Interleukin-6 plus diclofenac versus interleukin-6 alone in primary human hepatocytes

Cultured primary human hepatocytes were stimulated for 6 hours with interleukin-6, either alone or together with diclofenac. Interleukin-6 signals through STAT3 to induce acute phase proteins and the transcription factors that drive them. Diclofenac, a cyclooxygenase-inhibiting painkiller, is proposed to blunt this inflammatory signalling.

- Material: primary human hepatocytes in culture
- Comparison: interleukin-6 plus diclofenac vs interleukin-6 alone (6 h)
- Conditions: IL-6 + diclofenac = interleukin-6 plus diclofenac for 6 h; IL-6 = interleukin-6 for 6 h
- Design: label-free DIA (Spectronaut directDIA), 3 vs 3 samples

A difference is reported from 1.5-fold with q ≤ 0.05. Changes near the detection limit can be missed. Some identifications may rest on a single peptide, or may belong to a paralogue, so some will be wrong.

Of 5814 proteins compared, 2 were higher and 88 lower in “IL-6 + diclofenac” than in “IL-6”.

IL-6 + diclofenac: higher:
- CKLF-like MARVEL transmembrane domain-containing protein 8 (CMTM8) [Q8IZV2]	2.8-fold, 3/3 agree
- Transcription factor Jun (JUN) [P05412]	2.6-fold, 3/3 agree

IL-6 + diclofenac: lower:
- Short transient receptor potential channel 4-associated protein (TRPC4AP) [Q8TEL6]	12-fold, 2/2 agree
- A disintegrin and metalloproteinase with thrombospondin motifs 1 (ADAMTS1) [Q9UHI8]	6-fold, 2/2 agree
- CCAAT/enhancer-binding protein delta (CEBPD) [P49716]	4.3-fold, 3/3 agree
- Acyl-CoA (8-3)-desaturase (FADS1) [O60427]	4.2-fold, 3/3 agree
- Bax inhibitor 1 (TMBIM6) [P55061]	4-fold, 3/3 agree
- Interferon-induced protein 44 (IFI44) [Q8TCB0]	3.9-fold, 2/2 agree
- Mitochondrial tRNA methylthiotransferase CDK5RAP1 (CDK5RAP1) [Q96SZ6]	3.9-fold, 2/2 agree
- G0/G1 switch protein 2 (G0S2) [P27469]	3.8-fold, 3/3 agree
- Pre-mRNA-splicing factor SYF2 (SYF2) [O95926]	3.8-fold, 3/3 agree
- Pleckstrin homology-like domain family A member 2 (PHLDA2) [Q53GA4]	3.8-fold, 3/3 agree
- Acyl-CoA 6-desaturase (FADS2) [O95864]	3.6-fold, 3/3 agree
- Mortality factor 4-like protein 2 (MORF4L2) [Q15014]	3.6-fold, 3/3 agree
- Myeloid leukemia factor 2 (MLF2) [Q15773]	3.6-fold, 3/3 agree
- Ferritin light chain (FTL) [P02792]	3.4-fold, 3/3 agree
- Transcription factor JunB (JUNB) [P17275]	3.2-fold, 3/3 agree
- Transforming growth factor-beta-induced protein ig-h3 (TGFBI) [Q15582]	3.1-fold, 3/3 agree
- Muskelin (MKLN1) [Q9UL63]	2.9-fold, 3/3 agree
- Nucleolar protein 9 (NOP9) [Q86U38]	2.8-fold, 3/3 agree
- Low-density lipoprotein receptor-related protein 10 (LRP10) [Q7Z4F1]	2.8-fold, 3/3 agree
- Glycerol-3-phosphate acyltransferase 3 (GPAT3) [Q53EU6]	2.7-fold, 3/3 agree
- A-kinase anchor protein 12 (AKAP12) [Q02952]	2.7-fold, 3/3 agree
- Receptor-interacting serine/threonine-protein kinase 4 (RIPK4) [P57078]	2.6-fold, 2/2 agree
- Lipopolysaccharide-binding protein (LBP) [P18428]	2.6-fold, 3/3 agree
- Stearoyl-CoA desaturase (SCD) [O00767]	2.6-fold, 3/3 agree
- 5-aminolevulinate synthase, non-specific, mitochondrial (ALAS1) [P13196]	2.6-fold, 3/3 agree
- Proteoglycan 4 (PRG4) [Q92954]	2.2-fold, 3/3 agree
- Store-operated calcium entry-associated regulatory factor (SARAF) [Q96BY9]	2.2-fold, 3/3 agree
- CCAAT/enhancer-binding protein beta (CEBPB) [P17676]	2.2-fold, 3/3 agree
- RNA-binding protein with multiple splicing (RBPMS) [Q93062]	2.2-fold, 3/3 agree
- Sterol O-acyltransferase 1 (SOAT1) [P35610]	2.2-fold, 3/3 agree
- Tryptophan 2,3-dioxygenase (TDO2) [P48775]	2.1-fold, 3/3 agree
- Fibrinogen alpha chain (FGA) [P02671]	2.1-fold, 3/3 agree
- Uncharacterized protein C11orf96 (C11orf96) [Q7Z7L8]	2.1-fold, 3/3 agree
- Atypical kinase COQ8B, mitochondrial (COQ8B) [Q96D53]	2.1-fold, 3/3 agree
- Fibrinogen beta chain (FGB) [P02675]	2.1-fold, 3/3 agree
- Tyrosine aminotransferase (TAT) [P17735]	2.1-fold, 3/3 agree
- Calcium-binding and coiled-coil domain-containing protein 1 (CALCOCO1) [Q9P1Z2]	2.1-fold, 3/3 agree
- Vitamin K-dependent gamma-carboxylase (GGCX) [P38435]	2-fold, 3/3 agree
- Polymeric immunoglobulin receptor (PIGR) [P01833]	2-fold, 3/3 agree
- FAST kinase domain-containing protein 5, mitochondrial (FASTKD5) [Q7L8L6]	2-fold, 3/3 agree
- General transcription factor 3C polypeptide 3 (GTF3C3) [Q9Y5Q9]	2-fold, 3/3 agree
- Nuclear receptor-binding protein (NRBP1) [Q9UHY1]	1.9-fold, 3/3 agree
- Serum amyloid A-2 protein (SAA2) [P0DJI9]	1.9-fold, 3/3 agree
- Neuropilin-1 (NRP1) [O14786]	1.9-fold, 3/3 agree
- Pleckstrin homology-like domain family A member 1 (PHLDA1) [Q8WV24]	1.9-fold, 3/3 agree
- Transcription elongation factor A protein-like 4 (TCEAL4) [Q96EI5]	1.9-fold, 3/3 agree
- Mitochondrial ribonuclease P catalytic subunit (PRORP) [O15091]	1.9-fold, 3/3 agree
- Tyrosine-protein kinase JAK1 (JAK1) [P23458]	1.9-fold, 3/3 agree
- Myb-binding protein 1A (MYBBP1A) [Q9BQG0]	1.9-fold, 3/3 agree
- Protein mono-ADP-ribosyltransferase PARP14 (PARP14) [Q460N5]	1.9-fold, 3/3 agree
- Fibrinogen gamma chain (FGG) [P02679]	1.8-fold, 3/3 agree
- Glycosyltransferase 8 domain-containing protein 1 (GLT8D1) [Q68CQ7]	1.8-fold, 3/3 agree
- Protocadherin-1 (PCDH1) [Q08174]	1.8-fold, 3/3 agree
- TNFAIP3-interacting protein 1 (TNIP1) [Q15025]	1.8-fold, 3/3 agree
- SUZ RNA-binding domain-containing (SZRD1) [Q7Z422]	1.8-fold, 3/3 agree
- Syndecan-4 (SDC4) [P31431]	1.8-fold, 3/3 agree
- UBX domain-containing protein 6 (UBXN6) [Q9BZV1]	1.8-fold, 3/3 agree
- Schlafen family member 5 (SLFN5) [Q08AF3]	1.7-fold, 3/3 agree
- Rho guanine nucleotide exchange factor 2 (ARHGEF2) [Q92974]	1.7-fold, 3/3 agree
- tRNA (uracil-5-)-methyltransferase homolog A (TRMT2A) [Q8IZ69]	1.7-fold, 3/3 agree
- Optineurin (OPTN) [Q96CV9]	1.7-fold, 3/3 agree
- Interferon-induced transmembrane protein 1 (IFITM1/IFITM3/IFITM2) [P13164]	1.7-fold, 2/2 agree
- Dynein axonemal assembly factor 5 (DNAAF5) [Q86Y56]	1.7-fold, 3/3 agree
- Coiled-coil-helix-coiled-coil-helix domain-containing protein 2 (CHCHD2) [Q9Y6H1]	1.7-fold, 3/3 agree
- 45 kDa calcium-binding protein (SDF4) [Q9BRK5]	1.7-fold, 3/3 agree
- Alpha-1-antitrypsin (SERPINA1) [P01009]	1.7-fold, 3/3 agree
- Serine/threonine-protein phosphatase 2A 65 kDa regulatory subunit A beta isoform (PPP2R1B) [P30154]	1.7-fold, 3/3 agree
- Ethanolamine-phosphate phospho-lyase (ETNPPL) [Q8TBG4]	1.7-fold, 3/3 agree
- Palladin (PALLD) [Q8WX93]	1.6-fold, 3/3 agree
- Probable ATP-dependent RNA helicase DDX28 (DDX28) [Q9NUL7]	1.6-fold, 3/3 agree
- Evolutionarily conserved signaling intermediate in Toll pathway, mitochondrial (ECSIT) [Q9BQ95]	1.6-fold, 3/3 agree
- Complex I intermediate-associated protein 30, mitochondrial (NDUFAF1) [Q9Y375]	1.6-fold, 3/3 agree
- Low-density lipoprotein receptor (LDLR) [P01130]	1.6-fold, 3/3 agree
- Transducin-like enhancer protein 1 (TLE1/TLE4) [Q04724]	1.6-fold, 3/3 agree
- Laminin subunit beta-2 (LAMB2) [P55268]	1.6-fold, 3/3 agree
- Ribosome quality control complex subunit TCF25 (TCF25) [Q9BQ70]	1.6-fold, 3/3 agree
- Ubiquitin-like protein 5 (UBL5) [Q9BZL1]	1.6-fold, 3/3 agree
- Ubiquitin-like FUBI-ribosomal protein eS30 fusion protein (FAU) [P62861]	1.6-fold, 3/3 agree
- Carboxypeptidase D (CPD) [O75976]	1.6-fold, 3/3 agree
- GTP-binding protein 10 (GTPBP10) [A4D1E9]	1.6-fold, 3/3 agree
- Uncharacterized protein FLJ45252 (Q6ZSR9)	1.5-fold, 3/3 agree
- Autophagy-related protein 101 (ATG101) [Q9BSB4]	1.5-fold, 3/3 agree
- Small ribosomal subunit protein mS29 (DAP3) [P51398]	1.5-fold, 3/3 agree
- Hydroxymethylglutaryl-CoA synthase, cytoplasmic (HMGCS1) [Q01581]	1.5-fold, 3/3 agree
- Guanylate-binding protein 2 (GBP2) [P32456]	1.5-fold, 3/3 agree
- 5-cytosine rRNA methyltransferase NSUN4 (NSUN4) [Q96CB9]	1.5-fold, 3/3 agree

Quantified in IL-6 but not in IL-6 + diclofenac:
- E3 ubiquitin-protein ligase TRIM15 (TRIM15) [Q9C019]	3/3 replicates
- Cyclic AMP-responsive element-binding protein 3-like protein 3 (CREB3L3) [Q68CJ9]	3/3 replicates

Several interleukin-6-responsive regulators are lower with diclofenac present, including CEBPD, CEBPB and JUNB, together with the acute phase protein LBP. In contrast, the stress-responsive factor JUN rises. The desaturases FADS1, FADS2 and SCD and ferritin light chain also fall.